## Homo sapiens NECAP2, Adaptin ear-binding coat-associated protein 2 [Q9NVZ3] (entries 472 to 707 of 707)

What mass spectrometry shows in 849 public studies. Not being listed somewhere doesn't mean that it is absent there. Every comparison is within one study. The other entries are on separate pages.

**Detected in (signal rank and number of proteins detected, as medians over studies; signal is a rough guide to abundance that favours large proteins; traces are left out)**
UM-UC-3 cells  #3100 of 5200 (1 study)
SIG-M5 cells  #3300 of 5800 (1 study)
A549-ACE2 cells  #3300 of 5700 (2 studies, 2900 to 3700)
HepAD38 cells  #2900 of 4400 (1 study)
intestinal epithelial cell monolayers  #3200 of 5500 (1 study)
PLB-985 cells  #3400 of 5900 (1 study)
A673 cells  #3400 of 5900 (2 studies, 2900 to 3900)
hippocampus  #3000 of 4800 (1 study)
soleus muscle  #3300 of 5800 (1 study)
T47D cells  #3300 of 5700 (4 studies, 2600 to 3400)
gastric cancer cell lines  #3800 of 7500 (1 study)
ERα-CALUX cells  #3000 of 4700 (1 study)
medulloblastoma  #3900 of 7700 (2 studies, 3400 to 4300)
KG-1 cells  #3400 of 6000 (1 study)
TEX cells  #3700 of 6800 (1 study)
PL-21 cells  #3400 of 5700 (1 study)
Huh7 cells (Homo sapiens with SARS coronavirus)  #3600 of 6500 (1 study)
OCI-AML5 cells  #3400 of 5900 (1 study)
ME-1 cells  #3400 of 5800 (1 study)
A549-ACE2 cells (Homo sapiens with Severe acute respiratory syndrome coronavirus 2)  #3400 of 5700 (3 studies, 3000 to 3900)
AMO-1 cells  #3200 of 5300 (1 study)
cancer cell lines  #3700 of 6900 (2 studies, 3500 to 3900)
neural progenitor cells  #3900 of 7300 (3 studies, 3200 to 5100)
LM3 cells  #3300 of 5300 (1 study)
HEL cells  #3400 of 5500 (1 study)
SKM-1 cells  #3500 of 6000 (1 study)
A549-hACE2 cells (Homo sapiens with Severe acute respiratory syndrome coronavirus 2)  #3700 of 6700 (1 study)
Huh7 cells (Homo sapiens with MERS coronavirus)  #3800 of 6900 (1 study)
Ewing sarcoma xenograft tumors (Homo sapiens with Mus musculus)  #3400 of 5600 (1 study)
Hep3B2.1-7 cells  #3700 of 6600 (1 study)
pancreas  #3700 of 6300 (2 studies, 3000 to 4300)
LNCaP cells  #4000 of 7700 (2 studies, 2200 to 5900)
KMS-34 cells  #3200 of 4700 (1 study)
embryonic stem cells  #4200 of 8100 (4 studies, 4000 to 5400)
ML-2 cells  #3500 of 5800 (1 study)
K029A cells  #3800 of 6600 (1 study)
BLM cells  #4100 of 7700 (1 study)
A549-hACE2 cells  #3800 of 6700 (1 study)
SNU-C5 cells (Homo sapiens with Escherichia coli)  #4500 of 9100 (1 study)
enteroids  #3700 of 6300 (1 study)
left ventricle  #3900 of 6700 (2 studies, 3300 to 4500)
A549 cells (Homo sapiens with Influenza B virus)  #3500 of 5300 (1 study)
iPSC-derived retinal pigment epithelium  #4100 of 7600 (1 study)
Merkel cell carcinoma xenograft tumor (Homo sapiens with Mus musculus)  #4900 of 11000 (1 study)
craniopharyngioma  #3500 of 5300 (1 study)
BT-20 cells  #4300 of 8100 (1 study)
BE(2)-C cells  #4100 of 7400 (1 study)
RC-K8 cells  #4300 of 7800 (1 study)
medulloblastoma tumor  #4400 of 8300 (1 study)
tumor pericytes  #3600 of 5600 (1 study)
SNU-C5 cells  #4300 of 8000 (1 study)
JeKo-1 cells  #3600 of 5500 (1 study)
LS1034 cells  #4300 of 7900 (1 study)
mammary xenograft tumor (Homo sapiens with Mus musculus)  #4400 of 8100 (1 study)
OCI-AML2 cells  #3800 of 6100 (1 study)
fibroblasts (Homo sapiens with Human betaherpesvirus 5)  #4100 of 6900 (1 study)
HCT-15 cells  #3800 of 5900 (2 studies, 3600 to 4100)
patient-derived tumoroids  #4000 of 6600 (1 study)
MEL202 R625G-DEG cells  #4400 of 7900 (1 study)
HaCaT cells (Homo sapiens with Human alphaherpesvirus 1)  #3800 of 5800 (1 study)
Caco-2 cells (Homo sapiens with Severe acute respiratory syndrome coronavirus 2)  #4000 of 6300 (2 studies, 2900 to 5100)
A549-ACE2 cells (Homo sapiens with Severe acute respiratory syndrome-related coronavirus)  #3800 of 5700 (1 study)
iPSC-derived neural cells  #4600 of 8300 (1 study)
MDA-MB-468 cells  #4000 of 6200 (4 studies, 2300 to 4900)
urothelial cells (Homo sapiens with BK polyomavirus)  #4500 of 7500 (1 study)
urothelial cells  #4500 of 7500 (1 study)
PSN1 cells  #5000 of 8900 (1 study)
bone marrow plasma cells  #4100 of 5900 (1 study)
iPSC-derived midbrain progenitor cells  #4300 of 6700 (1 study)
VCaP cells  #4500 of 7100 (1 study)
prefrontal cortex  #5000 of 8500 (1 study)
LNCaP AI cells  #4400 of 6700 (1 study)
OV81.2 cells  #4600 of 7200 (1 study)
N/TERT-1 keratinocytes  #4600 of 6900 (1 study)
A431 cells  #4900 of 7900 (3 studies, 2300 to 5100)
iPSC-derived neuronal cells  #4900 of 7600 (1 study)
NCI-H660 cells  #5600 of 9500 (1 study)
SU.86.86 cells  #5300 of 7900 (1 study)
A549 cells (Homo sapiens with Influenza A virus)  #5500 of 8600 (3 studies, 2600 to 6300)
TT cells  #5400 of 8100 (1 study)
NCI-H1975 cells  #5400 of 7900 (1 study)
KYSE-270 cells  #5500 of 8300 (1 study)
SK-MEL-147 cells  #5500 of 8000 (1 study)

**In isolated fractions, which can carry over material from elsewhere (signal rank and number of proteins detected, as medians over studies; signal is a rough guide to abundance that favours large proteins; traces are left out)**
IMR-90 cells, soluble fraction  #620 of 7100 (1 study)
engineered vascular tissue, ECM-enriched extract (guanidine)  #1200 of 7800 (1 study)
foreskin fibroblasts, cytoplasm  #1300 of 5900 (1 study)
engineered vascular tissue, soluble extract  #1600 of 8100 (1 study)

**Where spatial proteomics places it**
cytoplasm  MRC-5 cells
nucleus (UniProt gives cytoplasmic vesicle and clathrin-coated vesicle membrane)  CFBE41o- cells

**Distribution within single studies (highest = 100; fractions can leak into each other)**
haematopoietic and lymphoid cancer cell lines 100, autonomic ganglia cancer cell lines 72, kidney cancer cell lines 61, thyroid cancer cells 54, down to upper aerodigestive tract cancer cell lines 31
HCC38 cells 100, MDA-MB-157 cells 87, SUM149PT cells 69, BT-20 cells 64, down to MCF7 cells 45
liver sinusoidal endothelial cells 100, Kupffer cells 79, hepatic stellate cells 69, hepatocytes 14
foreskin fibroblasts 100, embryoid bodies 67, induced pluripotent stem cells 42
foreskin fibroblasts 100, embryoid bodies 76, embryonic stem cells 40
MM1 cells 100, UT-7 cells 97, Mono-Mac-6 cells 94, SD-1 cells 85, down to OCI-AML2 cells 33
TALL-104 cells 100, MHH-CALL-4 cells 96, COG-LL-394h cells 90, Kasumi-10 cells 83, down to 697 cells 40
HUVEC 100, iPSC-derived endothelial cells 94, induced pluripotent stem cells 17
stromal vascular fraction 100, white adipose tissue 68, adipocytes 37
RPE1 cells 100, HEK293T cells 60, U2OS cells 51, HCT116 cells 46
SNU-387 cells 100, PH5CH hepatocytes 86, SNU-182 cells 76, HLE cells 62, down to HuH-1 cells 34
PH5CM-LTb1 cells 100, SNU-387 cells 94, PH5CH-LTm cells 89, PH5CH cells 82, down to HuH-1 cells 32
NCI-H23 cells culture medium 100, NCI-H1975 cells culture medium 74, NCI-H1437 cells culture medium 49
SK-OV-3 cells 100, KURAMOCHI cells 98, JHOC-5 cells 81, ES-2 cells 64, down to OVSAHO cells 42
bone marrow reticulocytes 100, reticulocytes 49, red blood cells 24
MOLM-16 cells 100, K562 cells 67, NOMO-1 cells 26

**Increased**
human A375 melanoma cells | gemcitabine (20 nM, 24 h) vs untreated | 1.7-fold (n=3)
human bone marrow reticulocytes vs human circulating reticulocytes isolated from peripheral blood | bone marrow (immature) reticulocytes vs circulating reticulocytes | 1.9-fold (n=4)
brain tissue from human donors | c9+FTLD-TDP vs healthy control | 1.7-fold (n=10)
human BT-549 breast cancer cells vs human MCF-10A breast epithelial cells | BT-549 triple-negative breast cancer cells vs non-tumorigenic MCF-10A cells | 1.9-fold (n=9)
human Calu-3 cells | SARS-CoV-2 infection (24 h) vs mock | 1.7-fold (n=3)
engineered cardiac microtissues from human embryonic stem cell-derived cardiomyocytes and fibroblasts | hESC-macrophage engraftment vs no macrophages, day 3 | 2-fold (n=7)
primary chronic lymphocytic leukemia B cells from peripheral blood of patients, cultured ex vivo | 24 h after BCR stimulation vs before stimulation | 2.7-fold (n=6)
primary chronic lymphocytic leukemia B cells from peripheral blood of patients, cultured ex vivo | 48 h after BCR stimulation vs before stimulation | 3.2-fold (n=6)
primary chronic lymphocytic leukemia B cells from peripheral blood of patients, cultured ex vivo | 96 h after BCR stimulation vs before stimulation | 3.3-fold (n=6)
normal human dermal fibroblasts cultured in vitro | conversion into adipocyte-like cells vs non-converted fibroblasts | 1.8-fold (n=6)
human neocortex-derived neuroepithelial stem cell cultures | 120 days of differentiation vs undifferentiated stem cells | 1.8-fold (n=2)
embryoid bodies differentiated from human hi12 iPSCs vs human hi12 induced pluripotent stem cells | embryoid bodies vs iPSCs | 1.5-fold (n=3)
embryoid bodies differentiated from human HS980 embryonic stem cells vs human HS980 embryonic stem cells | embryoid body differentiation vs undifferentiated stem cells | 1.9-fold (n=3)
human EW-7 Ewing sarcoma cells with doxycycline-inducible EWSR1-FLI1 shRNA | doxycycline-induced EWSR1-FLI1 knockdown vs untreated | 1.6-fold (n=3)
patient-derived GNS166 glioma stem cells cultured as adherent neural stem cell cultures | 5 µM FRB44 vs untreated | 1.9-fold (n=4)
patient-derived GNS166 glioma stem cells cultured as adherent neural stem cell cultures | 5 µM FRB56 vs untreated | 1.9-fold (n=4)
human HCC827 lung adenocarcinoma cells | gefitinib-resistant HCC827/GR vs parental HCC827 | 1.7-fold (n=3)
human HCCLM3 hepatocellular carcinoma cells | TGFB1 (10 ng/mL, 48 h) vs untreated | 1.5-fold (n=3)
human HCT116 colorectal cancer cells | CSC-enriched spheroids in serum-free 3D culture vs adherent parental cells in serum-containing medium | 2.8-fold (n=3)
human Flp-In T-REx HEK293 cells inducibly expressing V5-FLAG-tagged GCase or empty vector | E326K GCase overexpression vs empty vector | 1.3-fold (n=2)
human imBMEP-A immortalized bone marrow erythroid progenitor cells | day 7 vs day 0 of differentiation | 3.2-fold (n=8)
human iPSC-derived endothelial cells vs human induced pluripotent stem cells | iPSC-derived endothelial cells (day 21) vs undifferentiated iPSCs | 5.5-fold (n=3)
human induced pluripotent stem cells differentiated into keratinocytes in culture | day 17 of differentiation vs day 0 | 1.6-fold (n=5)
formalin-fixed paraffin-embedded liver tissue from patients with hepatocellular carcinoma | lymphocyte-rich hepatocellular carcinoma vs adjacent normal tissue | 14-fold (n=13)
RIPA-soluble protein fraction of human liver tissue | severe alcohol-related hepatitis vs healthy liver | 1.8-fold (n=11)
human LNCaP cells grown in charcoal-stripped serum medium | 10 nM R1881 vs ethanol vehicle | 1.7-fold (n=3)
monocyte-derived myeloid cells from healthy human blood donors vs monocytes from healthy human blood donors | M1 macrophages vs monocytes | 2.2-fold (n=3)
monocyte-derived myeloid cells from healthy human blood donors vs monocytes from healthy human blood donors | M2 macrophages vs monocytes | 1.9-fold (n=3)
human MCF10A cells | TGF-β1 (10 days) vs untreated | 1.7-fold (n=2)
human MCF7 breast cancer cells | long-term estrogen-deprived (LTED) vs parental, both serum-starved and unstimulated | 1.7-fold (n=3)
human MCF7 breast cancer cells | long-term estrogen-deprived (LTED) cells in their own estrogen-free medium vs parental cells in normal medium | 1.6-fold (n=3)
human MCF7 breast cancer cells | long-term estrogen deprivation vs parental regular medium | 1.8-fold (n=3)
human MDA-MB-231 breast cancer cells | palbociclib (7 days) vs DMSO, in serum-containing medium | 1.5-fold (n=2)
human MDA-MB-231 breast cancer cells | palbociclib (7 days) vs DMSO, serum-free medium for the last 24 h | 1.5-fold (n=3)
serum-free culture medium of human MDA-MB-231 breast cancer cells | palbociclib (7 days) vs DMSO | 1.7-fold (n=3)
human MDA-MB-231 breast cancer cells vs human MCF-10A breast epithelial cells | MDA-MB-231 triple-negative breast cancer cells vs non-tumorigenic MCF-10A cells | 2.6-fold (n=9)
human MHH-ES-1 Ewing sarcoma cells with doxycycline-inducible EWSR1-FLI1 shRNA | doxycycline-induced EWSR1-FLI1 knockdown vs untreated | 1.6-fold (n=3)
human RPE1 cells arrested in G1 with palbociclib | palbociclib 6 days vs 2 days | 1.3-fold (n=3)
human RPE1 cells arrested in G1 with palbociclib | palbociclib alone (enlarged) vs palbociclib plus Torin1 for 6 days | 1.5-fold (n=3)
human SUM159 breast cancer cells | MZ1-resistant vs parental | 1.6-fold (n=4)
human THP-1 monocytic cells | LPS (100 ng/ml, 24 h) vs untreated | 1.6-fold (n=3)
culture supernatant of human THP-1 cells | TNF plus cycloheximide (24 h) vs before treatment | quantified only in 24 h (n=4)
human naive pluripotent stem cells differentiated in 2D culture toward trophectoderm | 2% DMSO vs N2B27 medium without DMSO | 1.6-fold
human U1 promonocytic cells latently infected with HIV-1 | prostratin vs untreated | 1.3-fold (n=3)
tissue-engineered human veins | reconditioning with whole blood vs decellularized | 1.5-fold (n=15)

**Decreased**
human 22Rv1 prostate cancer cells vs human RWPE-1 benign prostate epithelial cells | 22Rv1 prostate cancer cells vs benign RWPE-1 cells, both in MEM | 2.3-fold (n=3)
primary B cells isolated from human peripheral blood and cultured | EBV infection (2 days) vs uninfected | 1.4-fold (n=3)
primary B cells isolated from human peripheral blood and cultured | EBV infection (4 days) vs uninfected | 1.9-fold (n=3)
primary B cells isolated from human peripheral blood and cultured | EBV infection (7 days) vs uninfected | 1.7-fold (n=3)
primary B cells isolated from human peripheral blood and cultured | EBV infection (14 days) vs uninfected | 1.5-fold (n=3)
primary B cells isolated from human peripheral blood and cultured | EBV infection (28 days) vs uninfected | 1.4-fold (n=3)
human bone marrow-derived mesenchymal stromal cells expanded in culture | adipogenic differentiation (14 days) vs undifferentiated | 2.1-fold (n=5)
10-week cortical organoids differentiated from human induced pluripotent stem cells vs human induced pluripotent stem cells (UCLiOO017-A-1 line) | cortical organoids (IDMA medium) vs undifferentiated iPSCs | quantified only in iPSC (n=3)
human neural stem cells differentiated in culture for 14 days vs human neural stem cells in culture | 14 days of differentiation (PBS) vs undifferentiated | 1.8-fold (n=3)
human foreskin fibroblast line hFF | SBDS siRNA vs AllStars control siRNA, 2 days | 1.4-fold (n=3)
human HMC3 microglial cells | narciclasine (24 h) vs DMSO | 1.8-fold (n=3)
human hiPSC-derived Ngn2-induced neurons vs human hiPSCs | Ngn2-induced neurons (18 days) vs hiPSCs | 8.6-fold (n=2)
H9 human embryonic stem cells differentiating into induced neurons by NGN2 induction | day 8 vs day 0 of neuronal differentiation | 1.6-fold (n=2)
H9 human embryonic stem cells differentiating into induced neurons by NGN2 induction | day 10 vs day 0 of neuronal differentiation | 2.2-fold (n=2)
H9 human embryonic stem cells differentiating into induced neurons by NGN2 induction | day 12 vs day 0 of neuronal differentiation | 2.9-fold (n=2)
human iPSC-derived cells carrying doxycycline-inducible NGN2, cultured feeder-free | day 7 of neuronal induction vs undifferentiated iPSCs | 7.6-fold (n=3)
human iPSC-derived cells carrying doxycycline-inducible NGN2, cultured feeder-free | day 14 of neuronal induction vs undifferentiated iPSCs | 5.9-fold (n=3)
human induced pluripotent stem cells 201B7 vs human dermal fibroblasts HDF1388 in culture | iPSC 201B7 vs parental dermal fibroblasts | 2.7-fold (n=3)
small extracellular vesicles from the supernatant of human iPSC-derived astrocytes | JC polyomavirus infection (day 21) vs mock infection | 1.5-fold (n=4)
human KOLF2.1J iPSCs differentiated into neurons in culture | day 3 of neuronal differentiation vs undifferentiated iPSCs | 1.6-fold (n=5)
human KOLF2.1J iPSCs differentiated into neurons in culture | day 7 of neuronal differentiation vs undifferentiated iPSCs | 7.7-fold (n=5)
human KOLF2.1J iPSCs differentiated into neurons in culture | day 10 of neuronal differentiation vs undifferentiated iPSCs | quantified only in day 0 (n=5)
human KOLF2.1J iPSCs differentiated into neurons in culture | day 21 of neuronal differentiation vs undifferentiated iPSCs | quantified only in day 0 (n=5)
human KOLF2.1J iPSCs differentiated into neurons in culture | day 28 of neuronal differentiation vs undifferentiated iPSCs | quantified only in day 0 (n=5)
human Ff-I01 iPSCs differentiated into hepatocyte-like cells in 2D culture | day 7 of differentiation vs day 0 iPSCs | 1.6-fold (n=3)
human Ff-I01 iPSCs differentiated into hepatocyte-like cells in 2D culture | day 11 of differentiation vs day 0 iPSCs | 1.5-fold (n=3)
human Ff-I01 iPSCs differentiated into hepatocyte-like cells in 2D culture | day 13 of differentiation vs day 0 iPSCs | 1.4-fold (n=3)
human Ff-I01 iPSCs differentiated into hepatocyte-like cells in 2D culture | day 17 of differentiation vs day 0 iPSCs | 2-fold (n=2)
lysosomes isolated by Lyso-IP from human K562 CRISPRi cells (total lysosomal extract) | ATP6V1E1 knockdown vs non-targeting control | 1.4-fold (n=3)
immortalized human KM155C25 skeletal muscle satellite cells | differentiation day 3 (72 h) vs proliferating myoblasts (day -1) | 1.4-fold (n=3)
immortalized human KM155C25 skeletal muscle satellite cells | differentiation day 4 (96 h) vs proliferating myoblasts (day -1) | 1.5-fold (n=3)
human LNCaP prostate cancer cells vs human RWPE-1 benign prostate epithelial cells | LNCaP prostate cancer cells vs benign RWPE-1 cells, both in MEM | 3.1-fold (n=3)
human LUHMES cells differentiated towards neurons in culture | day 15 of differentiation vs day 0, wild type | 2.3-fold (n=3)
human MDA-MB-231 triple-negative breast cancer cells | cisplatin-resistant vs cisplatin-sensitive | 1.8-fold (n=3)
primary human myotubes differentiated in culture from skeletal muscle myoblasts in serum-free medium | IGF1 supplementation vs none, day 3 of differentiation | 1.8-fold (n=4)
primary human myotubes differentiated in culture from skeletal muscle myoblasts in serum-free medium | IGF1 supplementation vs none, day 5 of differentiation | 1.8-fold (n=4)
primary human myotubes differentiated in culture from skeletal muscle myoblasts in serum-free medium | day 10 vs day 1 of differentiation, without IGF1 | 2.3-fold (n=4)
primary human myotubes differentiated in culture from skeletal muscle myoblasts in serum-free medium | day 10 vs day 1 of differentiation, with IGF1 | 2.7-fold (n=4)
human ReNcell neural stem cells differentiated into neurons | day 18 vs day 0 of neuronal induction, 3D culture | 1.5-fold (n=2)
human SH-SY5Y neuroblastoma cells | retinoic acid in 10% FBS for 6 days vs undifferentiated | 1.7-fold (n=3)
formalin-fixed paraffin-embedded soft tissue sarcoma tumours from patients | leiomyosarcoma vs undifferentiated pleomorphic sarcoma | 1.7-fold (n=10)
intact dorsal forebrain-enriched telencephalic organoids grown from human H9 embryonic stem cells | day 90 vs day 60 | 1.5-fold (n=3)
chromatin fraction of human U2OS cells | H2O2 (60 min) vs untreated | 1.5-fold (n=4)

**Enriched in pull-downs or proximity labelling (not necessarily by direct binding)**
streptavidin pull-downs of biotinylated proteins from human HEK-293T cells transduced with lentiviral constructs | TurboID::SQSTM1 pull-down vs TurboID alone | 14-fold (n=4)
streptavidin pull-downs of biotinylated proteins from SGTA-knockout human HepG2 cells expressing BioID2 fusions | wild-type SGTA-BioID2 vs Myc-BioID2 | 2-fold (n=3)
streptavidin pull-downs of biotinylated proteins from human Jurkat T cells | Kv1.3-TurboID fusion pull-down vs non-TurboID control pull-down | quantified only in Kv1.3-TurboID (n=3)
streptavidin pull-downs of biotin-labelled proteins from MALT1-knockout Jurkat cells reconstituted with UltraID constructs | UltraID-MALT1 wild type vs UltraID-P2A-MALT1 control | quantified only in UltraID-MALT1 wt (n=3)
streptavidin pull-downs from human RPMI8226 cells expressing TurboID-CSN5 | TurboID-CSN5 with biotin vs without biotin | 2.1-fold (n=3)

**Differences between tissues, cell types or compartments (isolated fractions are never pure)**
Homo sapiens | primary adipocytes vs stromal vascular fraction | 2.7-fold lower (n=7)
archival FFPE triple-negative breast cancer tissue, laser-microdissected cellular neighborhoods | immune-enriched vs tumor-enriched cellular neighborhood | 4-fold higher (n=4)
Homo sapiens | cancer-associated fibroblasts vs cancer cell lines | 1.7-fold higher (n=3)
Homo sapiens CD4+ T cells | nucleus vs cytosol, resting cells | 4.6-fold lower (n=3)
Homo sapiens CD4+ T cells | membrane/organelle fraction vs cytosol, resting cells | 3-fold lower (n=3)
Homo sapiens | fibroblasts vs iPSCs | 2.4-fold higher (n=3)
Homo sapiens | foreskin fibroblasts vs H9 embryonic stem cells | 1.6-fold higher (n=3)
Homo sapiens | foreskin fibroblasts vs HS980 embryonic stem cells | 2.4-fold higher (n=3)
Homo sapiens foreskin fibroblasts | nuclear vs cytoplasmic fraction, mock-infected | 3.3-fold lower (n=3)
Homo sapiens HEK293F cells | nuclear fraction vs cytoplasmic fraction | 2.5-fold lower (n=4)
Homo sapiens | hepatic stellate cells vs hepatocytes | 3.5-fold higher (n=3)
Homo sapiens | HepG2 cells vs PH5CH hepatocytes | 2.1-fold lower (n=3)
Homo sapiens | HT-29 cells vs iPSCs | 1.6-fold higher (n=3)
Homo sapiens | HUVECs vs iPSCs | 5.5-fold higher (n=3)
Homo sapiens | KURAMOCHI vs OVSAHO cells | 2.3-fold higher (n=6)
Homo sapiens | KURAMOCHI vs NIHOVCAR3 cells | 2.1-fold higher (n=6)
Homo sapiens | KURAMOCHI vs CAOV3 cells | 1.9-fold higher (n=6)
Homo sapiens | liver sinusoidal endothelial cells vs hepatocytes | 6.4-fold higher (n=3)
human neural stem cells | nucleus vs whole cell input | 1.7-fold lower (n=4)
human neural stem cells | nucleus vs cytosol | 1.5-fold lower (n=4)
Homo sapiens | hSYN1::dTomato+ neurons vs SOX2::EGFP+ progenitors at day 40 | 2.9-fold lower (n=3)
Homo sapiens | hSYN1::dTomato+ neurons vs SOX2::EGFP+ progenitors at day 60 | 3.1-fold lower (n=3)
Homo sapiens | hSYN1::dTomato+ neurons vs SOX2::EGFP+ progenitors at day 90 | 2.7-fold lower (n=3)
Homo sapiens | hSYN1::dTomato+ neurons vs SOX2::EGFP+ progenitors at day 120 | 2.2-fold lower (n=3)
Homo sapiens | stroma vs tumor epithelium | 1.7-fold higher (n=15)

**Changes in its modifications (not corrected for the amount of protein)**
S181 phosphorylation (Q9NVZ3): human BL-2 Burkitt lymphoma cells | 30 min anti-IgM stimulation vs unstimulated, both with DMSO solvent | 1.4-fold higher (n=2)
S181 phosphorylation (Q9NVZ3): human DLD-1 cells | 10% serum (10 min) vs untreated | 2.4-fold higher (n=4)
S181 phosphorylation (Q9NVZ3): human ML-1 cells | 10% serum (10 min) vs untreated | 2.5-fold higher (n=4)
S181 phosphorylation (Q9NVZ3): human OE19 oesophageal adenocarcinoma cells | lapatinib (24 h) vs DMSO | 1.9-fold higher (n=3)
S181 phosphorylation (Q9NVZ3): human skin-derived mast cells cultured from skin | SCF (8 min) vs untreated | 4.7-fold higher (n=3)
S181 phosphorylation (Q9NVZ3): human skin-derived mast cells cultured from skin | SCF (30 min) vs untreated | 5.8-fold higher (n=3)
S181 phosphorylation (Q9NVZ3): human skin-derived mast cells cultured from foreskin tissue | SCF (8 min) vs untreated | 4.7-fold higher (n=3)
S181 phosphorylation (Q9NVZ3): human skin-derived mast cells cultured from foreskin tissue | SCF (30 min) vs untreated | 5.8-fold higher (n=3)
T182 phosphorylation (Q9NVZ3): differentiated human SGBS adipocytes at day 12 vs human SGBS preadipocytes | differentiated adipocytes (solvent) vs preadipocytes | quantified only in preadipocytes (n=4)
T182 phosphorylation (Q9NVZ3): human skin-derived mast cells cultured from skin | SCF (8 min) vs untreated | 4.1-fold higher (n=3)
T182 phosphorylation (Q9NVZ3): human skin-derived mast cells cultured from skin | SCF (30 min) vs untreated | 4.2-fold higher (n=3)
T182 phosphorylation (Q9NVZ3): human skin-derived mast cells cultured from foreskin tissue | SCF (8 min) vs untreated | 4.1-fold higher (n=3)
T182 phosphorylation (Q9NVZ3): human skin-derived mast cells cultured from foreskin tissue | SCF (30 min) vs untreated | 4.2-fold higher (n=3)